LOC551651 Ferritin in Apis mellifera [A0A7M7MU23]

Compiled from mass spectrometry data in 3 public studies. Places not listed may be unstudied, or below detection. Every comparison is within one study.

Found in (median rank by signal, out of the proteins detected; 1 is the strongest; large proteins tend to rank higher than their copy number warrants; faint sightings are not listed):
  venom: no. 59 of 450 (1 study)
  sperm: no. 340 of 3400 (1 study)
  whole body: no. 660 of 1700 (1 study)